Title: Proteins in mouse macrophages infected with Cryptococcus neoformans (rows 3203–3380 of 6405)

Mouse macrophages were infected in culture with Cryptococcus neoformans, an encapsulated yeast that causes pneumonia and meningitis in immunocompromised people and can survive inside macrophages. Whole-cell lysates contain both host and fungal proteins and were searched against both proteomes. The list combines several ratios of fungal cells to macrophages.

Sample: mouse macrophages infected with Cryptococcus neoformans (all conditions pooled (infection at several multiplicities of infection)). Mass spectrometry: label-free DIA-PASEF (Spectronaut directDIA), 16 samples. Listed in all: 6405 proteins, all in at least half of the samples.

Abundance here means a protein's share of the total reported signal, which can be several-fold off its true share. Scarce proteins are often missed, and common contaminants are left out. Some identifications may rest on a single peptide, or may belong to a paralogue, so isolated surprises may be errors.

3203. Serine/threonine-protein kinase PRP4 homolog (Prp4k) [Q61136] — 23 ppm
3204. SUZ RNA-binding domain-containing (Szrd1) [Q6NXN1] — 23 ppm
3205. 2-oxoglutarate reductase (CNA07520) [Q5KN70] from Cryptococcus neoformans — 23 ppm
3206. Ammonium-dependent carbamoyl phosphate synthetase (CNM01170) [Q5K7V3] from Cryptococcus neoformans — 23 ppm
3207. ATP-dependent RNA helicase ded1 (DED1) [P0CQ74] from Cryptococcus neoformans — 23 ppm, detected in 11 of 16
3208. Cysteine protease ATG4B (Atg4b) [Q8BGE6] — 23 ppm
3209. Serine/threonine-protein kinase VRK2 (Vrk2) [Q8BN21] — 23 ppm
3210. Exocyst complex component 7 (Exoc7) [O35250] — 23 ppm
3211. Endoplasmic reticulum mannosyl-oligosaccharide 1,2-alpha-mannosidase (Man1b1) [A2AJ15] — 23 ppm
3212. Ubiquitin-protein ligase E3C (Ube3c) [Q80U95] — 23 ppm
3213. Protein transport protein Sec23A (Sec23a) [Q01405] — 23 ppm
3214. Signal recognition particle 19 kDa protein (Srp19) [Q9D7A6] — 23 ppm
3215. Myocyte-specific enhancer factor 2D (Mef2d) [Q63943] — 23 ppm
3216. 15-hydroxyprostaglandin dehydrogenase [NAD(+)] (Hpgd) [Q8VCC1] — 23 ppm
3217. Unconventional myosin-VIIa (Myo7a) [P97479] — 23 ppm
3218. Protein FAM32A (Fam32a) [Q9CR80] — 23 ppm
3219. Exosome complex component RRP46 (Exosc5) [Q9CRA8] — 23 ppm
3220. ER membrane protein complex subunit 8 (Emc8) [O70378] — 23 ppm
3221. Coiled-coil domain-containing protein 43 (Ccdc43) [Q9CR29] — 23 ppm
3222. Protein EVI2B (Evi2b) [Q8VD58] — 23 ppm
3223. PHD finger protein 10 (Phf10) [Q9D8M7] — 23 ppm
3224. MAP kinase-activated protein kinase 3 (Mapkapk3) [Q3UMW7] — 23 ppm
3225. Spermidine synthase, putative (CNG01150) [Q5KEA8] from Cryptococcus neoformans — 23 ppm
3226. Type 2 phosphatidylinositol 4,5-bisphosphate 4-phosphatase (Pip4p2) [Q9CZX7] — 23 ppm
3227. Beta-parvin (Parvb) [Q9ES46] — 23 ppm
3228. Dipeptidyl peptidase 2 (Dpp7) [Q9ET22] — 23 ppm
3229. WD repeat-containing protein 55 (Wdr55) [Q9CX97] — 23 ppm
3230. Thymidine kinase, cytosolic (Tk1) [P04184] — 23 ppm
3231. Ubiquitin domain-containing protein UBFD1 (Ubfd1) [Q78JW9] — 23 ppm
3232. Phosphatidylinositol 5-phosphate 4-kinase type-2 alpha (Pip4k2a) [O70172] — 23 ppm
3233. Methyltransferase-like 26 (Mettl26) [Q9DCS2] — 23 ppm
3234. RNA transcription, translation and transport factor protein (RTRAF) [Q9CQE8] — 23 ppm
3235. RNA-binding protein EWS (Ewsr1) [Q61545] — 23 ppm
3236. Phosphatidylinositol 3-kinase catalytic subunit type 3 (Pik3c3) [Q6PF93] — 23 ppm
3237. Ribosome-recycling factor, mitochondrial (Mrrf) [Q9D6S7] — 23 ppm
3238. Retinol dehydrogenase 13 (Rdh13) [Q8CEE7] — 23 ppm
3239. Cyclic GMP-AMP phosphodiesterase SMPDL3A (Smpdl3a) [P70158] — 23 ppm
3240. Zinc transporter ZIP10 (Slc39a10) [Q6P5F6] — 23 ppm
3241. Centrosomal protein of 135 kDa (Cep135) [Q6P5D4] — 23 ppm, detected in 12 of 16
3242. Cytoplasmic tRNA 2-thiolation protein 2 (Ctu2) [Q3U308] — 23 ppm
3243. Striatin-3 (Strn3) [Q9ERG2] — 23 ppm
3244. Ribosomal oxygenase 2 (Riox2) [Q8CD15] — 23 ppm
3245. UPF0488 protein C8orf33 homolog (Q3U6N9) — 23 ppm, detected in 15 of 16
3246. CXXC-type zinc finger protein 1 (Cxxc1) [Q9CWW7] — 23 ppm
3247. Cytosolic 10-formyltetrahydrofolate dehydrogenase (Aldh1l1) [Q8R0Y6] — 23 ppm
3248. PSME3-interacting protein (Psme3ip1) [Q91WE2] — 23 ppm
3249. cAMP-dependent protein kinase type II-alpha regulatory subunit (Prkar2a) [P12367] — 23 ppm
3250. Zinc finger CCCH domain-containing protein 15 (Zc3h15) [Q3TIV5] — 23 ppm
3251. Cytochrome c oxidase subunit 6A1, mitochondrial (Cox6a1) [P43024] — 23 ppm
3252. Ribonuclease P protein subunit p30 (Rpp30) [O88796] — 23 ppm
3253. Elongation factor Ts, mitochondrial (Tsfm) [Q9CZR8] — 23 ppm
3254. Phosphomannomutase (CNH00170) [Q5KC89] from Cryptococcus neoformans — 23 ppm
3255. Serine/threonine-protein kinase N2 (Pkn2) [Q8BWW9] — 23 ppm
3256. STAGA complex 65 subunit gamma (Supt7l) [Q9CZV5] — 23 ppm
3257. Polyadenylate-binding protein, cytoplasmic and nuclear (PAB1) [P0CP46] from Cryptococcus neoformans — 23 ppm
3258. Kynurenine--oxoglutarate transaminase 3 (Kyat3) [Q71RI9] — 23 ppm
3259. Macrophage colony-stimulating factor 1 receptor (Csf1r) [P09581] — 23 ppm
3260. mRNA export factor GLE1 (Gle1) [Q8R322] — 22 ppm
3261. Disintegrin and metalloproteinase domain-containing protein 17 (Adam17) [Q9Z0F8] — 22 ppm
3262. S-phase kinase-associated protein 1 (Skp1) [Q9WTX5] — 22 ppm
3263. Actin cytoskeleton-regulatory complex protein PAN1 (CNG03630) [Q5KDK5] from Cryptococcus neoformans — 22 ppm, detected in 12 of 16
3264. ATP-dependent RNA helicase eIF4A (TIF1) [P0CQ70] from Cryptococcus neoformans — 22 ppm
3265. MHC class II regulatory factor RFX1 (Rfx1) [P48377] — 22 ppm
3266. Protein CMSS1 (Cmss1) [Q9CZT6] — 22 ppm
3267. Neuropilin-1 (Nrp1) [P97333] — 22 ppm
3268. SURP and G-patch domain-containing protein 1 (Sugp1) [Q8CH02] — 22 ppm
3269. RWD domain-containing protein 1 (Rwdd1) [Q9CQK7] — 22 ppm
3270. WW domain-binding protein 2 (Wbp2) [P97765] — 22 ppm
3271. Iron-sulfur cluster assembly 1 homolog, mitochondrial (Isca1) [Q9D924] — 22 ppm
3272. Leucyl aminopeptidase, putative (CNB04910) [Q5KLK8] from Cryptococcus neoformans — 22 ppm
3273. Pericentriolar material 1 protein (Pcm1) [Q9R0L6] — 22 ppm
3274. DNA-directed RNA polymerase III subunit RPC10 (Polr3k) [Q9CQZ7] — 22 ppm
3275. Tubulin-specific chaperone E (Tbce) [Q8CIV8] — 22 ppm
3276. DNA-directed RNA polymerase I subunit RPA2 (Polr1b) [P70700] — 22 ppm
3277. ATP-dependent RNA helicase DHX33 (Dhx33) [Q80VY9] — 22 ppm
3278. Multivesicular body subunit 12A (Mvb12a) [Q78HU3] — 22 ppm
3279. Inner centromere protein (Incenp) [Q9WU62] — 22 ppm
3280. Docking protein 2 (Dok2) [O70469] — 22 ppm
3281. Shiftless antiviral inhibitor of ribosomal frameshifting protein homolog (Shfl) [Q8CAK3] — 22 ppm
3282. Urease accessory protein ureG, putative (CNA06560) [Q5KNG6] from Cryptococcus neoformans — 22 ppm
3283. Serine/threonine-protein phosphatase with EF-hands 2 (Ppef2) [O35385] — 22 ppm
3284. Sororin (Cdca5) [Q9CPY3] — 22 ppm
3285. Nuclear receptor-binding protein (Nrbp1) [Q99J45] — 22 ppm
3286. Eukaryotic elongation factor 2 kinase (Eef2k) [O08796] — 22 ppm
3287. Glycerol kinase (Gk) [Q64516] — 22 ppm
3288. Small ribosomal subunit protein uS5m (Mrps5) [Q99N87] — 22 ppm
3289. Chromobox protein homolog 5 (Cbx5) [Q61686] — 22 ppm
3290. T-complex protein 1 subunit eta (CNA02700) [Q5KPI3] from Cryptococcus neoformans — 22 ppm
3291. Signal-induced proliferation-associated protein 1 (Sipa1) [P46062] — 22 ppm
3292. CCR4-NOT transcription complex subunit 9 (Cnot9) [Q9JKY0] — 22 ppm
3293. Protein AATF (Aatf) [Q9JKX4] — 22 ppm
3294. High affinity cationic amino acid transporter 1 (Slc7a1) [Q09143] — 22 ppm
3295. RNA-binding protein 33 (Rbm33) [Q9CXK9] — 22 ppm
3296. Nucleolar complex protein 2 homolog (Noc2l) [Q9WV70] — 22 ppm
3297. DNA methyltransferase 1-associated protein 1 (Dmap1) [Q9JI44] — 22 ppm
3298. Alpha-mannosidase 2C1 (Man2c1) [Q91W89] — 22 ppm
3299. Endoplasmic reticulum membrane protein complex subunit 7 (Emc7) [Q9EP72] — 22 ppm
3300. Mitochondrial dicarboxylate carrier (Slc25a10) [Q9QZD8] — 22 ppm
3301. Integrator complex assembly factor BRAT1 (Brat1) [Q8C3R1] — 22 ppm
3302. Interleukin-1 receptor accessory protein (Il1rap) [Q61730] — 22 ppm
3303. Golgi membrane protein 1 (Golm1) [Q91XA2] — 22 ppm
3304. Mitochondrial glutamate carrier 1 (Slc25a22) [Q9D6M3] — 22 ppm
3305. phosphoglucomutase (alpha-D-glucose-1,6-bisphosphate-dependent) (CNN00430) [Q5K7B5] from Cryptococcus neoformans — 22 ppm
3306. 18S rRNA (guanine-N(7))-methyltransferase (Bud23) [Q9CY21] — 22 ppm
3307. Serine/threonine-protein phosphatase PGAM5, mitochondrial (Pgam5) [Q8BX10] — 22 ppm
3308. Integral membrane protein 2C (Itm2c) [Q91VK4] — 22 ppm
3309. Transcription initiation factor TFIID subunit 9 (Taf9) [Q8VI33] — 22 ppm
3310. Desumoylating isopeptidase 1 (Desi1) [Q9CQT7] — 22 ppm
3311. Mapk-regulated corepressor-interacting protein 1 (Mcrip1) [Q3UGS4] — 22 ppm
3312. Negative elongation factor B (Nelfb) [Q8C4Y3] — 22 ppm
3313. Large ribosomal subunit protein eL39 (Rpl39) [P62892] — 22 ppm
3314. Mitochondrial tRNA-specific 2-thiouridylase 1 (Trmu) [Q9DAT5] — 22 ppm
3315. Pterin-4-alpha-carbinolamine dehydratase 2 (Pcbd2) [Q9CZL5] — 22 ppm
3316. Chitinase domain-containing protein 1 (Chid1) [Q922Q9] — 22 ppm
3317. Deoxycytidine kinase (Dck) [P43346] — 22 ppm
3318. Casein kinase I isoform delta (Csnk1d) [Q9DC28] — 22 ppm
3319. GPI alpha-1,2-mannosyltransferase 3 (Pigb) [Q9JJQ0] — 22 ppm, detected in 15 of 16
3320. Proteasome inhibitor PI31 subunit (Psmf1) [Q8BHL8] — 22 ppm
3321. MAP kinase-activated protein kinase 2 (Mapkapk2) [P49138] — 22 ppm
3322. Pyruvate dehydrogenase protein x component, mitochondrial, putative (CNG00840) [Q5KEE0] from Cryptococcus neoformans — 22 ppm, detected in 14 of 16
3323. Monocarboxylate transporter 1 (Slc16a1) [P53986] — 22 ppm
3324. Putative phospholipase B-like 2 (Plbd2) [Q3TCN2] — 22 ppm
3325. N-acetylglucosamine-1-phosphodiester alpha-N-acetylglucosaminidase (Nagpa) [Q8BJ48] — 22 ppm
3326. FAS-associated factor 1 (Faf1) [P54731] — 22 ppm
3327. Ras-related protein Rab-35 (Rab35) [Q6PHN9] — 22 ppm
3328. Heme A synthase COX15 (Cox15) [Q8BJ03] — 22 ppm
3329. CMP/dCMP-type deaminase domain-containing protein (CNL06320) [Q5K8B2] from Cryptococcus neoformans — 22 ppm, detected in 14 of 16
3330. Integrator complex subunit 7 (Ints7) [Q7TQK1] — 22 ppm
3331. GPN-loop GTPase 3 (Gpn3) [Q9D3W4] — 22 ppm
3332. Speckle targeted PIP5K1A-regulated poly(A) polymerase (Tut1) [Q8R3F9] — 22 ppm
3333. Cytoplasm protein, putative (CNJ00260) [Q5KAW2] from Cryptococcus neoformans — 22 ppm
3334. NADH dehydrogenase [ubiquinone] iron-sulfur protein 6, mitochondrial (Ndufs6) [P52503] — 22 ppm
3335. Zinc finger MIZ domain-containing protein 1 (Zmiz1) [Q6P1E1] — 22 ppm
3336. Tumor necrosis factor alpha-induced protein 8-like protein 2 (Tnfaip8l2) [Q9D8Y7] — 22 ppm
3337. Isoamyl acetate-hydrolyzing esterase 1 homolog (Iah1) [Q9DB29] — 21 ppm
3338. Medium-chain acyl-CoA ligase ACSF2, mitochondrial (Acsf2) [Q8VCW8] — 21 ppm
3339. Golgi resident protein GCP60 (Acbd3) [Q8BMP6] — 21 ppm
3340. FMR1-interacting protein NUFIP1 (Nufip1) [Q9QXX8] — 21 ppm
3341. Small ribosomal subunit protein mS37 (Chchd1) [Q9CQA6] — 21 ppm
3342. DnaJ homolog subfamily C member 17 (Dnajc17) [Q91WT4] — 21 ppm
3343. Protein CDV3 (Cdv3) [Q4VAA2] — 21 ppm
3344. Peroxisomal biogenesis factor 19 (Pex19) [Q8VCI5] — 21 ppm
3345. Interferon-activable protein 203 (Ifi203) [O35368] — 21 ppm
3346. Protoporphyrinogen oxidase (Ppox) [P51175] — 21 ppm
3347. E3 ubiquitin-protein ligase listerin (Ltn1) [Q6A009] — 21 ppm
3348. Vacuolar protein sorting-associated protein 18 homolog (Vps18) [Q8R307] — 21 ppm
3349. N-myc-interactor (Nmi) [O35309] — 21 ppm
3350. Serine/threonine-protein kinase PAK 1 (Pak1) [O88643] — 21 ppm
3351. Histone-lysine N-methyltransferase SMYD3 (Smyd3) [Q9CWR2] — 21 ppm
3352. CipC protein (CNC06180) [Q5KJK9] from Cryptococcus neoformans — 21 ppm
3353. RNA-binding protein 15 (Rbm15) [Q0VBL3] — 21 ppm
3354. 6-phosphofructo-2-kinase/fructose-2,6-bisphosphatase 2 (Pfkfb2) [P70265] — 21 ppm
3355. Nuclear transcription factor Y subunit gamma (Nfyc) [P70353] — 21 ppm
3356. MMS19 nucleotide excision repair protein homolog (Mms19) [Q9D071] — 21 ppm
3357. Cytochrome c oxidase assembly factor 6 homolog (Coa6) [Q8BGD8] — 21 ppm
3358. Mitochondrial chaperone BCS1 (Bcs1l) [Q9CZP5] — 21 ppm
3359. Serine/threonine-protein kinase RIO1 (Riok1) [Q922Q2] — 21 ppm
3360. Protein C19orf12 homolog (Q8WUR0) — 21 ppm
3361. Superoxide dismutase (CNI01590) [Q5KBS3] from Cryptococcus neoformans — 21 ppm
3362. Serine/arginine repetitive matrix protein 1 (Srrm1) [Q52KI8] — 21 ppm
3363. Histone-lysine N-methyltransferase SUV39H1 (Suv39h1) [O54864] — 21 ppm
3364. DISP complex protein LRCH3 (Lrch3) [Q8BVU0] — 21 ppm
3365. Protein LSM14 homolog A (Lsm14a) [Q8K2F8] — 21 ppm
3366. Magnesium-dependent phosphatase 1 (Mdp1) [Q9D967] — 21 ppm
3367. Alanine aminotransferase 2 (Gpt2) [Q8BGT5] — 21 ppm
3368. Activating transcription factor 7-interacting protein 1 (Atf7ip) [Q7TT18] — 21 ppm
3369. Tyrosine-protein kinase Fyn (Fyn) [P39688] — 21 ppm
3370. Transcription factor E2F4 (E2f4) [Q8R0K9] — 21 ppm
3371. Chaperone activator, putative (CNA02890) [Q5KPG4] from Cryptococcus neoformans — 21 ppm
3372. SEC14 domain and spectrin repeat-containing protein 1 (Sestd1) [Q80UK0] — 21 ppm
3373. Ubiquitin-conjugating enzyme E2 T (Ube2t) [Q9CQ37] — 21 ppm
3374. Activating signal cointegrator 1 complex subunit 3 (Ascc3) [E9PZJ8] — 21 ppm
3375. Eukaryotic translation initiation factor 2 subunit gamma (CND01480) [Q5KIW8] from Cryptococcus neoformans — 21 ppm
3376. Serine/threonine-protein kinase SIK3 (Sik3) [Q6P4S6] — 21 ppm
3377. Cytochrome b-245 light chain (Cyba) [Q61462] — 21 ppm
3378. Protein YIPF5 (Yipf5) [Q9EQQ2] — 21 ppm
3379. WD repeat domain phosphoinositide-interacting protein 4 (Wdr45) [Q91VM3] — 21 ppm
3380. Biogenesis of lysosome-related organelles complex 1 subunit 1 (Bloc1s1) [O55102] — 21 ppm